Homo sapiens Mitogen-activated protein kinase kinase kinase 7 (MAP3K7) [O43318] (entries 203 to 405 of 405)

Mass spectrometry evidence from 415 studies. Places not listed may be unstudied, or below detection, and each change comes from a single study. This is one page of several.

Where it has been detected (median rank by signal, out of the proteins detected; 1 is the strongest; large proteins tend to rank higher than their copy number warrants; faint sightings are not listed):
AGS cells | rank 3400 of 5300 (3 studies, 3300 to 4900)
Caco-2 cells (Homo sapiens with Severe acute respiratory syndrome coronavirus 2) | rank 4000 of 7400 (1 study)
SK-MEL-147 cells | rank 4200 of 8000 (1 study)
MDA-MB-231 cells | rank 3700 of 6400 (11 studies, middle half 3000 to 4300)
SEM cells | rank 4200 of 8100 (1 study)
iPSC-derived cortical neurons | rank 3500 of 5500 (2 studies, 3100 to 3800)
HUVEC | rank 4300 of 8500 (3 studies, 4000 to 5800)
MIA PaCa-2 cells | rank 3900 of 6800 (3 studies, 3000 to 4300)
MOLM-13 cells | rank 4100 of 7600 (2 studies, 3200 to 5000)
AsPC-1 cells | rank 3900 of 6700 (1 study)
telencephalic organoids | rank 3700 of 5900 (1 study)
neutrophils | rank 3400 of 5000 (1 study)
22Rv1 cells | rank 4100 of 7300 (1 study)
UM-UC-3 cells | rank 3400 of 5200 (1 study)
pericytes (Homo sapiens with Severe acute respiratory syndrome coronavirus 2) | rank 3900 of 6500 (1 study)
SH-SY5Y cells | rank 4400 of 8400 (9 studies, middle half 4300 to 4600)
cortical organoids | rank 3600 of 5500 (2 studies, 3200 to 4000)
RCC4 cells | rank 3800 of 6300 (1 study)
iPSC-derived myoblasts | rank 3600 of 5700 (1 study)
A549 cells | rank 4200 of 7500 (14 studies, middle half 3800 to 4900)
pluripotent stem cells | rank 3600 of 5600 (1 study)
Flp-In T-REx 293 cells | rank 4400 of 8300 (1 study)
cancer-associated fibroblasts | rank 4000 of 6700 (2 studies, 3300 to 4700)
BJ-5ta cells | rank 3900 of 6400 (1 study)
Jurkat cells | rank 4200 of 7500 (5 studies, 3000 to 4700)
lung | rank 4900 of 9800 (2 studies, 4400 to 5300)
KM12L4a cells | rank 3700 of 5600 (1 study)
DKFZ-BT66 cells | rank 3700 of 5700 (1 study)
MelJuSo cells | rank 4100 of 6700 (1 study)
colorectal tumor | rank 4500 of 8000 (2 studies, 3700 to 5200)
MV4-11 cells | rank 4300 of 7400 (3 studies, 3700 to 5800)
AC16 cells | rank 4000 of 6500 (2 studies, 3900 to 4100)
HEL cells | rank 3700 of 5500 (1 study)
NCI-H660 cells | rank 4800 of 9500 (1 study)
memory T cells | rank 3700 of 5500 (1 study)
H1299 cells | rank 4400 of 7500 (2 studies, 4000 to 4700)
D283 Med cells | rank 4900 of 9600 (1 study)
KCNR cells | rank 4700 of 8700 (1 study)
temporal cortex | rank 3700 of 5300 (1 study)
bronchial epithelial cells (Homo sapiens with Severe acute respiratory syndrome coronavirus 2) | rank 3700 of 5400 (1 study)
U2OS cells | rank 4400 of 7400 (9 studies, middle half 3700 to 4400)
T-REx-293 cells | rank 4300 of 7100 (2 studies, 3400 to 5100)
LM2 cells | rank 4400 of 7400 (1 study)
NB1 cells | rank 4600 of 8300 (2 studies, 3500 to 5800)
lentoid bodies | rank 4700 of 8700 (1 study)
MCF10A cells | rank 4400 of 7400 (3 studies, 1600 to 4700)
Ewing sarcoma cells | rank 4400 of 7300 (1 study)
midbrain organoids | rank 4000 of 6300 (1 study)
foreskin fibroblasts | rank 4300 of 7200 (1 study)
neural progenitor cells | rank 4400 of 7500 (2 studies, 3800 to 5000)
AML cells | rank 4200 of 6600 (1 study)
tumor | rank 4000 of 6200 (1 study)
valve interstitial cells | rank 4400 of 7600 (1 study)
hepatic stellate cells | rank 4100 of 6400 (1 study)
MDA-MB-468 cells | rank 4200 of 6700 (3 studies, 1200 to 4400)
dermal fibroblasts | rank 3900 of 5800 (4 studies, 3600 to 5700)
WM239A cells | rank 4300 of 7200 (1 study)
SCaBER cells | rank 3800 of 5400 (1 study)
monocyte-derived macrophages | rank 3900 of 5700 (1 study)
bone marrow plasma cells | rank 4000 of 5900 (1 study)
A2780 cells | rank 4400 of 7300 (1 study)
trophectoderm-like cells | rank 4800 of 8600 (1 study)
liver | rank 4400 of 6900 (2 studies, 4200 to 4600)
A549 cells (Homo sapiens with Influenza A virus) | rank 4900 of 8800 (2 studies, 4100 to 5700)
skin fibroblasts | rank 4200 of 6500 (2 studies, 2800 to 5600)
breast tumor | rank 4300 of 6700 (1 study)
T-ALL cells | rank 4600 of 7500 (1 study)
HPAC cells | rank 4200 of 6100 (1 study)
iPSC-derived macrophages | rank 5100 of 9100 (1 study)
PC-3 cells | rank 4600 of 7500 (4 studies, 4100 to 4800)
cervical squamous cell carcinoma cells | rank 4300 of 6300 (1 study)
DLD-1 cells | rank 5100 of 8900 (3 studies, 2900 to 5300)
iPSC-derived cardiac cells | rank 4400 of 6800 (1 study)
OECM-1 cells | rank 4400 of 6700 (1 study)
Calu-3 cells | rank 4600 of 7400 (1 study)
SW480 cells | rank 5000 of 8500 (3 studies, 5000 to 5200)
cultured cancer cells | rank 5000 of 8300 (1 study)
HEK293 Flp-In cells | rank 5000 of 8400 (1 study)
prostate cancer cells | rank 5400 of 9600 (1 study)
kidney tubulointerstitium | rank 4500 of 6800 (1 study)
mobilized peripheral blood CD34+ cells | rank 5000 of 8300 (1 study)
colon goblet cells | rank 4500 of 6800 (1 study)
HepG2 cells | rank 5000 of 8000 (6 studies, 3700 to 5800)
prostate cancer organoids | rank 4700 of 7100 (1 study)
SW620 cells | rank 5000 of 7900 (1 study)
OPM-2 cells | rank 5000 of 8100 (1 study)
H441 cells | rank 4900 of 7700 (2 studies)
microglia | rank 4800 of 7200 (1 study)
PANC-1 cells | rank 4800 of 7200 (4 studies, 3600 to 5200)
cultured breast cell line | rank 4800 of 6900 (1 study)
BE(2)-C cells | rank 4900 of 7400 (1 study)
1BR3-hTERT cells | rank 4900 of 7400 (1 study)
fibroblasts (Homo sapiens with Human betaherpesvirus 5) | rank 4800 of 6900 (1 study)
aortic endothelial cells | rank 5400 of 8600 (1 study)
brain endothelial cells | rank 5400 of 8500 (1 study)
iPSC-derived neuronal cells | rank 5200 of 7600 (1 study)
LP-1 cells | rank 5400 of 8100 (1 study)
SK-N-BE(2) cells | rank 5200 of 7600 (1 study)
LNCaP cells | rank 5600 of 8800 (1 study)
liver endothelial cells | rank 5500 of 8400 (1 study)
PSN1 cells | rank 5800 of 8900 (1 study)
COR-L24 cells | rank 5700 of 8500 (1 study)
lung endothelial cells | rank 5700 of 8500 (1 study)
kidney endothelial cells | rank 5700 of 8500 (1 study)
cardiac endothelial cells | rank 5700 of 8400 (1 study)
blood outgrowth endothelial cells | rank 5700 of 8300 (1 study)
ovarian tumor | rank 5900 of 8900 (1 study)

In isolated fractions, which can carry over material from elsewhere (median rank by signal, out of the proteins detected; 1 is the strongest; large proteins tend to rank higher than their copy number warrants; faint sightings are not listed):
fibroblasts, cytosol (Homo sapiens with Murine respirovirus) | rank 1600 of 5900 (1 study)
fibroblasts, cytosol | rank 1700 of 6100 (1 study)

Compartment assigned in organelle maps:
nucleus (UniProt gives cytoplasm and cell membrane) | U2OS cells, CFBE41o- cells
cytosol | HEK293 cells, SGBS adipocytes, SGBS preadipocytes

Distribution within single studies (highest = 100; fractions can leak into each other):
UT-7 cells 100, HEL92.1.7 cells 93, KG-1a cells 86, EOL-1 cells 78, down to MV4-11 cells 34
K562 cells 100, SK-MEL-2 cells 96, A431 cells 87, NCI-H1975 cells 76, down to NCI-H2030 cells 49
Panc 10.05 cells 100, SW1990 cells 80, PANC-1 cells 60, AsPC-1 cells 59, down to HPAC cells 44
fractions of neural stem cells: cytosol 100, whole 90, nucleus 38

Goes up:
SARS-CoV-2 infection (24 h) vs mock, in human Calu-3 cells: 1.4× (n=3)
ATP5MG-tFT expression vs no fusion protein, in human HEK293 Flp-In T-REx cells: quantified only in ATP5MG-tFT (n=4)
iPSC 201B7 vs parental dermal fibroblasts, in human induced pluripotent stem cells 201B7 vs human dermal fibroblasts HDF1388 in culture: 4.8× (n=3)
chronic BRAF-inhibitor resistant vs parental, both DMSO-treated, in human K029A melanoma cells: 1.4× (n=3)
CAF-induced MDSC vs immature dendritic cells, in monocyte-derived myeloid cells from healthy human blood donors: quantified only in CAF-induced MDSC (n=3)
VZV infection (22 h) vs uninfected, in human SK-N-BE2 neuroblastoma cells: 1.7× (n=4)
Semliki Forest virus infection vs mock, in human THP-1 cells: quantified only in SFV infected (n=4)
reconditioning with whole blood vs decellularized, in tissue-engineered human veins: 1.5× (n=15)

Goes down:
SARS-CoV-2 infection (24 h) vs mock, in human A549-ACE2 cells: 1.5× (n=4)
TGFB1 (10 ng/mL, 48 h) vs untreated, in human HCCLM3 hepatocellular carcinoma cells: 1.5× (n=3)
dengue virus 2 infection vs mock, in empty-vector control cells, in human Huh7.5 hepatoma cells transduced with lentivirus: 3.6× (n=5)
ATG12 knockout vs wild type, in day-12 induced neurons derived from human H9 embryonic stem cells: 1.3× (n=3)
day 3 of neuronal differentiation vs undifferentiated iPSCs, in human KOLF2.1J iPSCs differentiated into neurons in culture: 1.9× (n=5)
day 7 of neuronal differentiation vs undifferentiated iPSCs, in human KOLF2.1J iPSCs differentiated into neurons in culture: 2.3× (n=5)
day 10 of neuronal differentiation vs undifferentiated iPSCs, in human KOLF2.1J iPSCs differentiated into neurons in culture: 1.6× (n=5)
day 21 of neuronal differentiation vs undifferentiated iPSCs, in human KOLF2.1J iPSCs differentiated into neurons in culture: 1.5× (n=5)
day 28 of neuronal differentiation vs undifferentiated iPSCs, in human KOLF2.1J iPSCs differentiated into neurons in culture: 1.6× (n=5)
day 7 of differentiation vs day 0 iPSCs, in human Ff-I01 iPSCs differentiated into hepatocyte-like cells in 2D culture: 2× (n=3)
day 9 of differentiation vs day 0 iPSCs, in human Ff-I01 iPSCs differentiated into hepatocyte-like cells in 2D culture: 1.8× (n=3)
day 11 of differentiation vs day 0 iPSCs, in human Ff-I01 iPSCs differentiated into hepatocyte-like cells in 2D culture: 2.1× (n=3)
day 13 of differentiation vs day 0 iPSCs, in human Ff-I01 iPSCs differentiated into hepatocyte-like cells in 2D culture: 1.8× (n=3)
LNCaP prostate cancer cells vs benign RWPE-1 cells, both in MEM, in human LNCaP prostate cancer cells vs human RWPE-1 benign prostate epithelial cells: 1.9× (n=3)
500 nM brequinar (7 days) vs DMSO, in human PaTu-8902 pancreatic cancer cells: 1.5× (n=3)
5 uM brequinar (7 days) vs DMSO, in human PaTu-8902 pancreatic cancer cells: 1.5× (n=3)
retinoic acid in 10% FBS for 6 days vs undifferentiated, in human SH-SY5Y neuroblastoma cells: 1.5× (n=3)
chronic vs acute stimulation at day 6, in in vitro stimulated primary human T cells: 2.6× (n=3)
chronic vs acute stimulation at day 8, in in vitro stimulated primary human T cells: 4.1× (n=3)

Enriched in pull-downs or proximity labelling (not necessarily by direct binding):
TurboID-TTC5 pull-down vs untagged cells, both DMSO, in streptavidin pull-downs of biotinylated proteins from human Flp-In T-REx HEK293 cells: quantified only in TTC5 DMSO (n=2)
RIPK2-miniTurbo pull-down vs GFP-miniTurbo, both DMSO, in streptavidin pull-downs of miniTurbo proximity labelling in human Flp-In T-REx 293 cells: 2.2× (n=3)
HA-miniTurboID-DPP9 pull-down vs DPP9 knockout cells without bait, in streptavidin pull-downs of biotinylated proteins from human HEK293 DPP9 knockout Flp-In T-REx cells: quantified only in mTB-DPP9 bait (n=3)
TurboID-FOXQ1 pull-down vs TurboID alone, in streptavidin pull-downs from human HEK293T cells expressing TurboID, treated with biotin: 6.6× (n=4)
XO44 probe pull-down vs no-probe control, in XO44 probe pull-downs from human HEK293T cells: 7.3× (n=2)
XO44 probe vs no probe, in XO44 kinase-probe pull-downs from human HEK293T cells: 4.4× (n=2)
TurboID::SQSTM1 pull-down vs TurboID alone, in streptavidin pull-downs of biotinylated proteins from human HEK-293T cells transduced with lentiviral constructs: 4.2× (n=4)
PRICKLE2 miniTurboID vs miniTurboID alone, in streptavidin pull-downs of biotinylated proteins from human HEK293 T-REx cells expressing miniTurboID-V5: 3× (n=5)
PRICKLE3 miniTurboID vs miniTurboID alone, in streptavidin pull-downs of biotinylated proteins from human HEK293 T-REx cells expressing miniTurboID-V5: 3.4× (n=5)
NEK5-BioID pull-down vs empty-vector BioID, in streptavidin pull-downs of biotinylated proteins from human MCF-10A breast epithelial cells stably expressing BioID fusions: quantified only in NEK5-BioID (n=3)
biotinylated TNF pulldown vs unlabeled TNF control, in TNF receptor complexes pulled down with TNF from human melanoma cells: 19× (n=3)
XO44 probe vs no-probe vehicle, in XO44 probe pull-downs from human MV4-11 cells: 4.6× (n=2)
XO44 probe vs no probe, in XO44 probe pull-downs from human MV4-11 cells: 2.6× (n=2)
1 µM XO44 probe vs no probe (DMSO only), in XO44 probe pull-downs from human MV4-11 cells: quantified only in Probe only (n=2)

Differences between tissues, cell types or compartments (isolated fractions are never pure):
nucleus vs cytosol, resting cells, in Homo sapiens CD4+ T cells: 4.2× lower (n=3)
membrane/organelle fraction vs cytosol, resting cells, in Homo sapiens CD4+ T cells: 2.7× lower (n=3)
fibroblasts vs iPSCs, in Homo sapiens: 1.5× lower (n=3)
nucleus vs whole cell input, in human neural stem cells: 2.2× lower (n=4)
nucleus vs cytosol, in human neural stem cells: 2.6× lower (n=4)

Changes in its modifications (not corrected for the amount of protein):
S367 phosphorylation (O43318): 8 days vs 0 min of differentiation, in human pluripotent stem cells differentiating into cerebral organoids: 1.4× lower (n=4)
S371 phosphorylation (O43318): Salmonella infection (2 h) vs uninfected, in human HCT116 cells: 1.6× higher (n=3)
S375 phosphorylation (O43318): 10% serum (10 min) vs untreated, in human ML-1 cells: 12× higher (n=4)
S389 phosphorylation (O43318): RICTOR shRNA vs scrambled shRNA, both not irradiated, in human ACHN kidney cancer cells with RICTOR shRNA vs human ACHN kidney cancer cells with scrambled shRNA: 2× lower (n=4)
S389 phosphorylation (O43318): CRP-XL (10 µg/ml, 5 min) vs resting, in washed blood platelets from healthy adult volunteers: 1.4× higher (n=5)
S389 phosphorylation (O43318): Salmonella infection (30 min) vs uninfected, in human HCT116 cells: 2.3× higher (n=3)
S389 phosphorylation (O43318): 10% serum (10 min) vs untreated, in human MIA PaCa-2 cells: 1.7× higher (n=4)
S389 phosphorylation (O43318): differentiated adipocytes (solvent) vs preadipocytes, in differentiated human SGBS adipocytes at day 12 vs human SGBS preadipocytes: 2× lower (n=4)
S389 phosphorylation (O43318): 1 day vs 0 min of differentiation, in human pluripotent stem cells differentiating into cerebral organoids: 1.4× higher (n=4)
S389 phosphorylation (O43318): 4 days vs 0 min of differentiation, in human pluripotent stem cells differentiating into cerebral organoids: 2.2× higher (n=4)
S389 phosphorylation (O43318): 8 days vs 0 min of differentiation, in human pluripotent stem cells differentiating into cerebral organoids: 2× higher (n=4)
S389 phosphorylation (O43318): LB-100 (4 µM, 12 h) vs untreated, in human SW-480 colorectal adenocarcinoma cells: 2.8× higher (n=4)
S417 phosphorylation (O43318): 10% serum (10 min) vs untreated, in human BT-474 cells: 3.6× lower (n=4)
S417 phosphorylation (O43318): cisplatin for 24 h vs untreated, V5-CT45 cells, in human OVCAR5 ovarian cancer cells: 3.7× lower (n=4)
S430 phosphorylation (O43318): 10% serum (10 min) vs untreated, in human BT-474 cells: 4.3× lower (n=4)
S439 phosphorylation (O43318): 10% serum (10 min) vs untreated, in human HaCaT cells: 1.7× higher (n=4)
S439 phosphorylation (O43318): glucagon vs vehicle, in human hepatocellular carcinoma cells, phosphopeptide-enriched: 2.3× higher (n=4)
S439 phosphorylation (O43318): activation for 18 h vs unstimulated, in human Jurkat T cells: 1.7× higher (n=3)
S439 phosphorylation (O43318): USP7 inhibitor (4 h) vs untreated, in human retinal pigment epithelial cells: 1.6× lower (n=2)
S439 phosphorylation (O43318): okadaic acid vs untreated, in human retinal pigment epithelial cells: 1.4× lower (n=3)
S439 phosphorylation (O43318): 4 days vs 0 min of differentiation, in human pluripotent stem cells differentiating into cerebral organoids: 1.4× higher (n=4)
S454 phosphorylation (O43318): CT45 siRNA vs control siRNA, untreated, in human 59M ovarian cancer cells: 1.6× higher (n=4)
S454 phosphorylation (O43318): 10% serum (10 min) vs untreated, in human cardiac myocytes (HCM) in culture: 5.1× lower (n=4)
S454 phosphorylation (O43318): cisplatin for 24 h vs untreated, V5 control cells, in human OVCAR5 ovarian cancer cells: 2.8× higher (n=4)
S454 phosphorylation (O43318): cisplatin for 24 h vs untreated, V5-CT45 cells, in human OVCAR5 ovarian cancer cells: 3.4× higher (n=4)
S454 phosphorylation (O43318): hypoxia and glucose deprivation vs normoxia and glucose-replete, in human T24 bladder cancer cells: 1.9× lower (n=3)
S455 phosphorylation (O43318): 10% serum (10 min) vs untreated, in human DLD-1 cells: 89× lower (n=4)
S455 phosphorylation (O43318): 10% serum (10 min) vs untreated, in human HaCaT cells: 65× lower (n=4)
S455 phosphorylation (O43318): 10% serum (10 min) vs untreated, in human MIA PaCa-2 cells: 370× lower (n=4)
S455 phosphorylation (O43318): 10% serum (10 min) vs untreated, in human ML-1 cells: 1.8× lower (n=4)
S455 phosphorylation (O43318): cisplatin for 24 h vs untreated, V5-CT45 cells, in human OVCAR5 ovarian cancer cells: 4.7× higher (n=4)
S455 phosphorylation (O43318): 10 µM L41 (72 h) vs untreated, in human U251 glioblastoma cells: 2× lower (n=4)
S459 phosphorylation (O43318): MRTX1257 (24 h) vs DMSO, in human NCI-H358 lung cancer cells: 1.3× higher (n=4)
S459 phosphorylation (O43318): MRTX1257 (72 h) vs DMSO, in human NCI-H358 lung cancer cells: 1.4× higher (n=4)
S459 phosphorylation (O43318): USP7 inhibitor (2 h) vs untreated, in human retinal pigment epithelial cells: 2.1× higher (n=3)
S459 phosphorylation (O43318): USP7 inhibitor (4 h) vs untreated, in human retinal pigment epithelial cells: 2.2× higher (n=2)
S459 phosphorylation (O43318): okadaic acid vs untreated, in human retinal pigment epithelial cells: 1.7× higher (n=3)
S459 phosphorylation (O43318): DYRK1B-SFB overexpression (doxycycline, 36 h) vs DYRK1B control line, in human RPE1 epithelial cells: 1.5× higher (n=2)
S459 phosphorylation (O43318): 4 days vs 0 min of differentiation, in human pluripotent stem cells differentiating into cerebral organoids: 1.4× higher (n=4)
S459 phosphorylation (O43318): 8 days vs 0 min of differentiation, in human pluripotent stem cells differentiating into cerebral organoids: 1.7× higher (n=4)
T341 phosphorylation (O43318): 10% serum (10 min) vs untreated, in human cardiac myocytes (HCM) in culture: 10× lower (n=4)
T444 phosphorylation (O43318): CRP-XL (10 µg/ml, 5 min) vs resting, in washed blood platelets from healthy adult volunteers: 2× lower (n=5)